**TOR1AIP1, Torsin 1A interacting protein 1, Canis lupus**

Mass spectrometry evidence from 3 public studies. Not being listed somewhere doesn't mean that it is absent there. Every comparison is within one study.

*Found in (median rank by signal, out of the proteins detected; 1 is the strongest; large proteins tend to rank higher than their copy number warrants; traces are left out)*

  endothelial colony-forming cells; #1200 of 7200 (1 study)
  mammary tumor; #910 of 2000 (1 study)
  MDCK cells (Canis lupus familiaris with Influenza A virus); #870 of 1300 (1 study)
  SI-6 cells (Canis lupus familiaris with Influenza A virus); #900 of 1300 (1 study)